IGLV1-44 (Immunoglobulin lambda variable 1-44) in Homo sapiens

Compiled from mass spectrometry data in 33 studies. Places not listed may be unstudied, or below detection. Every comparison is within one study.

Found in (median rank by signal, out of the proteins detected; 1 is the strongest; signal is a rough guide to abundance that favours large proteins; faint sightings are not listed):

- feces (microbial community with Homo sapiens)  no. 98 of 260 (1 study)
- blood serum  no. 130 of 420 (6 studies, 83 to 150)
- blood plasma  no. 140 of 380 (16 studies, middle half 120 to 170)
- urine  no. 470 of 1500 (3 studies, 420 to 540)
- vitreous humor  no. 340 of 540 (1 study)
- bronchoalveolar lavage fluid  no. 980 of 2000 (3 studies, 200 to 1100)

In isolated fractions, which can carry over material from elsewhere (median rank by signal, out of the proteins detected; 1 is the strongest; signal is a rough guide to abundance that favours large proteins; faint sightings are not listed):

- urine, extracellular vesicles  no. 380 of 2800 (2 studies, 330 to 440)

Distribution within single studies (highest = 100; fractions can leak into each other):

- fractions of blood plasma: whole 100, extracellular vesicles 74, depleted of abundant proteins 1

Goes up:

- 2 days after wounding vs 1 day after wounding [full-thickness skin biopsies from leg wounds of healthy older adults]: 1.3x (n=14)
- reconditioning with whole blood vs decellularized [tissue-engineered human veins]: 4x (n=15)